## Rhizobium favelukesii gltB3, Glutamate synthase (NADPH/NADH) large chain

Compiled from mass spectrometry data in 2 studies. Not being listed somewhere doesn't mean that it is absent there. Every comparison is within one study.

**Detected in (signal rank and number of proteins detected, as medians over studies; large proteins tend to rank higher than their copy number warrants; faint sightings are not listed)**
- cultured cells  no. 330 of 3300 (1 study)

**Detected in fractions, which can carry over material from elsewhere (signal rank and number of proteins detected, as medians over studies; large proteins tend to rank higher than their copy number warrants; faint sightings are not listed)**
- cultured cells, membranes  no. 240 of 2800 (1 study)
- cultured cells, cytosol  no. 500 of 1800 (1 study)